Arabidopsis thaliana MTV1 – Protein MODIFIED TRANSPORT TO THE VACUOLE 1

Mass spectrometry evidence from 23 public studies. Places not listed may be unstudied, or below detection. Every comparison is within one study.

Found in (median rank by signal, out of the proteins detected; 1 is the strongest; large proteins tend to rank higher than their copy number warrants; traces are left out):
- seed	no. 2000 of 7800 (1 study)
- leaf epidermis (Arabidopsis thaliana with Fusarium graminearum)	no. 1700 of 3600 (1 study)
- dry seed	no. 1700 of 2800 (1 study)
- leaf	no. 2000 of 3700 (3 studies, 540 to 2200)
- whole plant	no. 2300 of 4900 (3 studies, 150 to 2800)
- seedling	no. 2700 of 6000 (6 studies, 950 to 3400)
- cell suspension culture	no. 2500 of 4800 (1 study)
- root	no. 3200 of 5700 (4 studies, 2400 to 3500)

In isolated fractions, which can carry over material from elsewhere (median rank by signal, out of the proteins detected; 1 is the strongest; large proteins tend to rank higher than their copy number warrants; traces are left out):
- cultured cells, clathrin-coated vesicles	no. 15 of 3400 (1 study)

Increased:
- 10 mM KNO3 vs 1 mM KNO3, in anac mutant [roots of 11-day-old Arabidopsis thaliana seedlings]: 4.1× (n=3)
- Cvi-0 vs Col-0, imbibed seeds, polysomal fraction [seeds of Arabidopsis thaliana accession Cvi-0 vs seeds of Arabidopsis thaliana accession Col-0]: 3.6× (n=3)

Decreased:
- gnat7 knockout vs wild type [rosette leaves of 7-week-old Arabidopsis thaliana Col-0 plants grown in short days]: 2.9× (n=4)
- imbibed (48 h) vs after-ripened seeds, monosomal fraction [seeds of Arabidopsis thaliana accession Cvi-0]: 2.1× (n=3)
- 72 h white light vs 0 h (etiolated) [whole seedlings of Arabidopsis thaliana Col-0 grown 3 days in the dark]: 1.7× (n=3)
- carbon starvation vs control with carbon [Arabidopsis thaliana Col-0 plants]: 2.2× (n=4)
- carbon starvation vs control with carbon, in atg5 knockout [Arabidopsis thaliana plants]: 2.5× (n=4)
- carbon starvation vs control with carbon, in atg7 knockout [Arabidopsis thaliana plants]: 2.6× (n=4)
- carbon starvation vs control with carbon, in atg8 nine-gene mutant [Arabidopsis thaliana plants]: 3.5× (n=4)